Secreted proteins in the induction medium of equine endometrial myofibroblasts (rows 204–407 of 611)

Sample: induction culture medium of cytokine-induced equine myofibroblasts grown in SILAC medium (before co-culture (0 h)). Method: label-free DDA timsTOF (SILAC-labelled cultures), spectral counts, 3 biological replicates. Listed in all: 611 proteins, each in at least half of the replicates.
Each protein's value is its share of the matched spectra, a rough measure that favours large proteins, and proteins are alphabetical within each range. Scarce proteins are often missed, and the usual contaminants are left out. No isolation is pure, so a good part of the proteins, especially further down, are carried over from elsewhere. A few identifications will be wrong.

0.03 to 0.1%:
- A0A3Q2HWX6 – Elongin-A
- A0A9L0R8U6 – 60S ribosomal protein L6
- A0A9L0SLD8 – NmrA-like family domain-containing protein 1
- A0A9L0TQW9 – IF rod domain-containing protein
- A0A9L0TU46 – Retinoic acid receptor responder protein 2
- A2M – Alpha-2-macroglobulin
- AARS1 – Alanine--tRNA ligase
- ACLY – ATP-citrate synthase
- ACTA1 – Actin alpha 1, skeletal muscle
- AKR1B1 – Aldo-keto reductase family 1 member B
- ALDOC – Fructose-bisphosphate aldolase
- ANGPTL2 – Angiopoietin like 2
- ANGPTL4 – Angiopoietin like 4
- ANXA4 – Annexin
- ANXA5 – Annexin
- ARPC1B – Actin-related protein 2/3 complex subunit
- ATP5F1B – ATP synthase subunit beta
- CA3 – Carbonic anhydrase 3
- CALR – Calreticulin
- CAT – Catalase
- CCN2 – CCN family member 2
- CCT3 – T-complex protein 1 subunit gamma
- CCT8 – T-complex protein 1 subunit theta
- CD248 – CD248 molecule
- CDH11 – Cadherin 11
- CDH2 – Cadherin-2
- CFB – Complement factor B
- CFL2 – Cofilin 2
- CLSTN1 – Calsyntenin 1
- CNBP – CCHC-type zinc finger nucleic acid binding protein
- COL16A1 – Collagen type XVI alpha 1 chain
- COL2A1 – Collagen type II alpha 1 chain
- COPA – Coatomer subunit alpha
- COPB2 – Coatomer subunit beta'
- COPG1 – Coatomer subunit gamma
- CORO1C – Coronin
- CPVL – Carboxypeptidase vitellogenic like
- CRIP2 – Cysteine-rich protein 2
- CSF1 – Colony stimulating factor 1
- CTHRC1 – Collagen triple helix repeat containing 1
- CTNNA1 – Catenin alpha-1
- CTSC – Dipeptidyl peptidase 1
- CTSZ – cathepsin X
- CXCL8 – C-X-C motif chemokine
- DBN1 – PDZ and LIM domain protein 7
- DDX39B – RNA helicase
- DNPEP – Aspartyl aminopeptidase
- DPP3 – Dipeptidyl peptidase 3
- DPP9 – Myeloid derived growth factor
- DPT – Dermatopontin
- DPYSL2 – Dihydropyrimidinase-related protein 2
- DSP – Desmoplakin
- DSTN – Destrin, actin depolymerizing factor
- DYNC1H1 – Dynein cytoplasmic 1 heavy chain 1
- DYNC1I2 – Cytoplasmic dynein 1 intermediate chain 2
- EFEMP1 – EGF containing fibulin extracellular matrix protein 1
- EIF2S3B – protein-synthesizing GTPase
- EIF4A2 – RNA helicase
- EIF4A3 – RNA helicase
- EWSR1 – EWS RNA binding protein 1
- EXT2 – Exostosin glycosyltransferase 2
- F6SHJ8 – IF rod domain-containing protein
- F7D281 – IF rod domain-containing protein
- FERMT2 – FERM domain containing kindlin 2
- FHL2 – Four and a half LIM domains 2
- FKBP9 – peptidylprolyl isomerase
- FOLR1 – Folate receptor-like domain-containing protein
- FSTL3 – Follistatin like 3
- G6PD – Glucose-6-phosphate 1-dehydrogenase
- GALNT2 – Polypeptide N-acetylgalactosaminyltransferase
- GCLC – Glutamate--cysteine ligase
- GNB1 – G protein subunit beta 1
- GNS – N-acetylglucosamine-6-sulfatase
- GOT1 – Aspartate aminotransferase
- GPNMB – Glycoprotein nmb
- GSR – glutathione-disulfide reductase
- H1-4 – H1.4 linker histone, cluster member
- H2AC5 – Histone H2A
- H3C12 – Histone H3
- HEXA – Beta-hexosaminidase
- HNRNPA2B1 – Heterogeneous nuclear ribonucleoproteins A2/B1
- HNRNPAB – Heteroous nuclear ribonucleoprotein A/B
- HNRNPD – Heterogeneous nuclear ribonucleoprotein D
- HNRNPH1 – Heteroous nuclear ribonucleoprotein H1
- HNRNPK – Heterogeneous nuclear ribonucleoprotein K
- HNRNPU – Heteroous nuclear ribonucleoprotein U
- HSPD1 – 60 kDa heat shock protein, mitochondrial
- IDH1 – isocitrate dehydrogenase (NADP(+))
- IGFBP3 – Insulin-like growth factor-binding protein 3
- IMPA1 – Inositol-1-monophosphatase
- IQGAP1 – IQ motif containing GTPase activating protein 1
- ITGB1 – Integrin beta
- KPNB1 – Karyopherin subunit beta 1
- KRT89 – IF rod domain-containing protein
- LASP1 – LIM and SH3 domain protein 1
- LCN2 – Lipocalin 2
- LGALS3BP – Galectin-3-binding protein
- LGMN – Legumain
- LIPG – Lipase G, endothelial type
- LOC100051754 – Prothymosin alpha
- LOC100071714 – C-C motif chemokine
- LOXL4 – protein-lysine 6-oxidase
- LPP – LIM domain containing preferred translocation partner in lipoma
- LTA4H – Leukotriene A(4) hydrolase
- LTBP4 – Latent transforming growth factor beta binding protein 4
- MANF – Mesencephalic astrocyte derived neurotrophic factor
- MAP4 – Microtubule-associated protein
- MDH2 – Malate dehydrogenase
- MEAK7 – ADF-H domain-containing protein
- METRNL – Meteorin-like protein
- MFAP2 – Microfibril associated protein 2
- MFRP – Membrane frizzled-related protein
- MIP-2BETA – C-X-C motif chemokine
- MYL6 – Myosin light chain 6
- NAGA – Alpha-galactosidase
- NCL – Nucleolin
- NME2 – Nucleoside diphosphate kinase
- NPC2 – NPC intracellular cholesterol transporter 2
- NRP2 – Neuropilin
- NUCKS1 – Nuclear casein kinase and cyclin dependent kinase substrate 1
- P4HA1 – Prolyl 4-hydroxylase subunit alpha-1
- P4HA2 – procollagen-proline 4-dioxygenase
- PABPC1 – Polyadenylate-binding protein
- PALLD – Palladin, cytoskeletal associated protein
- PCBP1 – Poly(rC) binding protein 1
- PCSK5 – Proprotein convertase subtilisin/kexin type 5
- PDCD6IP – Programmed cell death 6 interacting protein
- PDIA4 – Protein disulfide-isomerase A4
- PDIA6 – Protein disulfide-isomerase A6
- PDLIM5 – PDZ and LIM domain 5
- PGM1 – Phosphoglucomutase-1
- PPP1R12A – Protein phosphatase 1 regulatory subunit
- PPT1 – Palmitoyl-protein thioesterase 1
- PRCP – Prolylcarboxypeptidase
- PRDX2 – Peroxiredoxin-2
- PRKCSH – Glucosidase 2 subunit beta
- PSMA1 – Proteasome subunit alpha type
- PSMA3 – Proteasome subunit alpha type
- PSMA6 – Proteasome subunit alpha type
- PSMA7 – Proteasome subunit alpha type
- PYGL – Alpha-1,4 glucan phosphorylase
- RBBP4 – RB binding protein 4, chromatin remodeling factor
- RBMX – RNA binding motif protein X-linked
- RPL10A – Ribosomal protein
- RPL13 – 60S ribosomal protein L13
- RPL18 – Ribosomal protein L18
- RPL24 – Large ribosomal subunit protein eL24
- RPL5 – Large ribosomal subunit protein uL18
- RPL7A – 60S ribosomal protein L7a
- RPL8 – Large ribosomal subunit protein uL2
- RPLP0 – Large ribosomal subunit protein uL10
- RPS11 – Ribosomal protein S11
- SDCBP – Syndecan binding protein
- SEC23A – Protein transport protein SEC23
- SEC24D – SEC24 homolog D, COPII coat complex component
- SEMA7A – Semaphorin 7A
- SEPTIN2 – Septin
- SERPINB2 – Serpin family B member 2
- SERPINB8 – Serpin family B member 8
- SERPINB9 – Serpin family B member 9
- SERPINC1 – Antithrombin-III
- SERPING1 – Serpin family G member 1
- SET – SET nuclear proto-oncogene
- SND1 – Staphylococcal nuclease domain-containing protein
- SNRPD3 – Small nuclear ribonucleoprotein Sm D3
- SPON1 – Spondin-1
- SPTBN1 – Spectrin beta chain
- SRPX2 – Sushi repeat-containing protein SRPX2
- SRSF1 – Serine/arginine-rich splicing factor 1
- TAGLN2 – Transgelin
- TALDO1 – Transaldolase
- TGFB1 – Transforming growth factor beta 1
- THY1 – Thy-1 membrane glycoprotein
- TNFAIP6 – TNF alpha induced protein 6
- TPP1 – Tripeptidyl-peptidase 1
- TUBA4A – Tubulin alpha chain
- TUBB4A – Tubulin beta chain
- TXN – Thioredoxin
- TXNDC5 – protein disulfide-isomerase
- VASN – Vasorin
- VASP – Vasodilator stimulated phosphoprotein
- VPS26A – VPS26, retromer complex component A
- WNT5A – Protein Wnt
- YWHAB – Tyrosine 3-monooxygenase/tryptophan 5-monooxygenase activation protein beta
- YWHAE – Tyrosine 3-monooxygenase/tryptophan 5-monooxygenase activation protein epsilon

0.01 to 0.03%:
- CD14 – Monocyte differentiation antigen CD14
- CLIC1 – Chloride intracellular channel protein 1
- EEF1D – Elongation factor 1-delta
- ERP44 – Endoplasmic reticulum protein 44
- ESM1 – Endothelial cell specific molecule 1
- GLIPR2 – GLI pathosis related 2
- ITIH2 – Inter-alpha-trypsin inhibitor heavy chain 2
- KRT7 – Keratin, type II cytoskeletal 7
- P3H1 – procollagen-proline 3-dioxygenase
- PA2G4 – Proliferation-associated 2G4
- PAICS – PurE domain-containing protein
- PRDX6 – Peroxiredoxin-6
- PSMB1 – Proteasome 20S subunit beta 1
- PSMD1 – 26S proteasome non-ATPase regulatory subunit 1
- REXO2 – RNA exonuclease 2
- RPS8 – 40S ribosomal protein S8
- THBS3 – Thrombospondin 3
- THOP1 – Thimet oligopeptidase
- VEGFA – Vascular endothelial growth factor A